# Pseudomonas putida 6-phosphogluconate dehydrogenase (gnd)

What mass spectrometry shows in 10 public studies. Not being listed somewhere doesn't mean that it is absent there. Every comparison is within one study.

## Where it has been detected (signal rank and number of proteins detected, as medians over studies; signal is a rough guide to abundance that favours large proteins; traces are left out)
- cultured cells | rank 620 of 1900 (9 studies, middle half 520 to 640)

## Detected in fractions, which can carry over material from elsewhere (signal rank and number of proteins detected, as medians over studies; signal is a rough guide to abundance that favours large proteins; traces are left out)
- cultured cells, membranes | rank 340 of 2400 (1 study)

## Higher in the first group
- acetate vs glucose as carbon source [Pseudomonas putida KT2440 wild-type strain cultures]: 1.5x (n=3)

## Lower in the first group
- acetate-evolved clone vs parental strain, both grown in 100 mM acetate [genome-reduced Pseudomonas putida KT2440 SEM1.4 cells grown on acetate minimal medium]: 2.2x (n=4)
- gacA E197K and fabB L77P double mutant vs parental strain, both grown in 100 mM acetate [genome-reduced Pseudomonas putida KT2440 SEM1.4 cells grown on acetate minimal medium]: 2x (n=4)